Title: Rattus norvegicus Otub1 – Ubiquitin thioesterase OTUB1 [B2RYG6]

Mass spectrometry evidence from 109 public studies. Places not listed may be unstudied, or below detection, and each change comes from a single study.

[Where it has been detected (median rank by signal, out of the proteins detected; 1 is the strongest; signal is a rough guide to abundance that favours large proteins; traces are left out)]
cerebral cortex | rank 250 of 3900 (1 study)
trigeminal ganglion | rank 340 of 4800 (1 study)
brain | rank 290 of 3200 (9 studies, middle half 280 to 390)
medial amygdala | rank 340 of 4500 (1 study)
nucleus accumbens | rank 420 of 5900 (2 studies, 230 to 620)
INS-1 cells | rank 390 of 5000 (1 study)
frontal cortex | rank 430 of 5800 (2 studies, 180 to 670)
cerebellar white matter | rank 400 of 4900 (1 study)
hippocampus | rank 380 of 4000 (11 studies, middle half 310 to 550)
spinal cord | rank 450 of 5500 (4 studies, 310 to 610)
cerebellum molecular layer | rank 440 of 5100 (1 study)
INS-1E cells | rank 500 of 6300 (2 studies, 330 to 670)
cortical neurons | rank 370 of 3300 (2 studies, 230 to 500)
RCS cells | rank 380 of 3400 (1 study)
cardiac fibroblasts | rank 360 of 2800 (1 study)
neocortex | rank 400 of 3300 (1 study)
cultured neuronal cells | rank 610 of 6300 (1 study)
thymus | rank 490 of 3800 (1 study)
primitive heart tube | rank 670 of 7100 (1 study)
NR8383 macrophages | rank 290 of 1300 (1 study)
heart primordium | rank 710 of 7200 (1 study)
cochlea | rank 380 of 2000 (1 study)
visual cortex | rank 360 of 1900 (1 study)
spinal dorsal horn | rank 370 of 1700 (1 study)
NR8383 cells | rank 570 of 3700 (2 studies, 270 to 880)
lateral septum | rank 590 of 3800 (1 study)
testis | rank 550 of 3000 (4 studies, 460 to 740)
C6 cells | rank 360 of 1300 (1 study)
oligodendrocyte precursor cells | rank 580 of 3400 (1 study)
neurointermediate lobe of pituitary | rank 860 of 7400 (2 studies, 790 to 930)
cardiomyocytes | rank 610 of 3500 (4 studies, 330 to 1100)
PC12 cells | rank 630 of 3600 (3 studies, 190 to 670)
ovary | rank 520 of 2400 (1 study)
INS-1 832/13 cells | rank 610 of 3200 (1 study)
right atrium | rank 820 of 5700 (1 study)
astrocytes | rank 540 of 2200 (2 studies, 530 to 550)
left atrium | rank 890 of 5600 (1 study)
cerebrospinal fluid | rank 380 of 990 (1 study)
lung | rank 860 of 5100 (3 studies, 750 to 1400)
bone marrow mesenchymal stromal cells | rank 1000 of 7300 (1 study)
medial prefrontal cortex | rank 850 of 4500 (1 study)
right ventricle | rank 940 of 5300 (1 study)
left ventricle | rank 950 of 5400 (1 study)
spleen | rank 680 of 2600 (1 study)
retina | rank 350 of 690 (1 study)
spermatids | rank 880 of 4200 (1 study)
prostate | rank 930 of 3900 (1 study)
heart left ventricle | rank 920 of 3300 (4 studies, 680 to 960)
cardiomyocyte-neuron co-culture | rank 800 of 2500 (1 study)
ependymal cells | rank 560 of 1100 (1 study)
primary hepatocytes | rank 790 of 2200 (1 study)
liver | rank 1000 of 3400 (11 studies, middle half 950 to 1300)
spermatocytes | rank 1100 of 4300 (1 study)
kidney | rank 1100 of 4000 (6 studies, 820 to 1400)
muscle | rank 700 of 1400 (1 study)
submandibular gland | rank 1300 of 4700 (1 study)
kidney tubules | rank 1500 of 5900 (1 study)
bronchoalveolar lavage fluid | rank 670 of 1100 (1 study)
colon | rank 880 of 1800 (1 study)
heart | rank 1100 of 3100 (12 studies, middle half 870 to 1400)
heart ventricle | rank 980 of 2100 (1 study)
skeletal muscle | rank 1100 of 2600 (2 studies, 720 to 1400)
R28 cells | rank 1400 of 4200 (1 study)
glomerulus | rank 1800 of 6200 (1 study)
Sertoli cells | rank 1600 of 4400 (1 study)
atrial cardiomyocytes | rank 1800 of 4400 (1 study)
urine | rank 1200 of 1900 (1 study)

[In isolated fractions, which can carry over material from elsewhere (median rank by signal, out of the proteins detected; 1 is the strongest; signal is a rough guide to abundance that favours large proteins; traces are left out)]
INS-1E cells, cytoplasm | rank 140 of 6800 (1 study)
prefrontal cortex, cytosol | rank 160 of 1200 (2 studies, 160 to 170)
prefrontal cortex, synaptosol | rank 140 of 850 (1 study)
prefrontal cortex, non-synaptic mitochondria | rank 160 of 960 (1 study)
PC12 cells, culture medium | rank 230 of 1900 (1 study)
prefrontal cortex, synaptosomes | rank 260 of 1800 (1 study)
NCI-H358 cells in decellularized lung scaffold, extracellular matrix extract (Homo sapiens with Rattus norvegicus) | rank 430 of 3000 (1 study)
cultured neurons, membranes | rank 430 of 2300 (1 study)
hippocampus, synaptosomes | rank 470 of 2100 (1 study)
frontal cortex, synaptosomes | rank 940 of 6700 (1 study)
cultured neuronal cells, culture medium | rank 640 of 2900 (1 study)
striatum, membranes | rank 640 of 2400 (1 study)
hippocampus, synaptoneurosomes | rank 980 of 3800 (1 study)

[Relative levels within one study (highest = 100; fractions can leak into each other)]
brain 100, testis 45, kidney 23, heart 21, down to liver 16
testis 100, kidney 52, lung 45, skeletal muscle 38
brain 100, testis 58, kidney 33, liver 25
fractions of INS-1E cells: cytoplasm 100, whole 37, nucleus 1, membranes 1

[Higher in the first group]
3 days of differentiation vs undifferentiated myoblasts, in membrane-enriched fraction of rat L6 myoblast cell line differentiated into myotubes: 1.5× (n=3)
7-day myotubes vs undifferentiated myoblasts, in membrane-enriched fraction of rat L6 myoblast cell line differentiated into myotubes: 1.5× (n=3)

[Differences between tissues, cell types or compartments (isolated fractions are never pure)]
brain vs liver, in Rattus norvegicus: 3.9× higher (n=3)
defect callus with scaffold vs contralateral bone, diabetic rats, 21 days, in femoral bone tissue of rats: 1.3× lower (n=4)
cytoplasm vs total lysate, in Rattus norvegicus INS-1E cells: 2.1× higher (n=3)
membrane fraction vs total lysate, in Rattus norvegicus INS-1E cells: 65× lower (n=3)
nucleus vs total lysate, in Rattus norvegicus INS-1E cells: 34× lower (n=3)
liver vs brain, in Rattus norvegicus: 6.7× lower (n=8, technical repeats)
testis vs liver, both fresh frozen, in Rattus norvegicus: 3× higher (n=4)
testis vs kidney, in Rattus norvegicus: 2× higher (n=4)
testis vs liver, in Rattus norvegicus: 2.2× higher (n=3)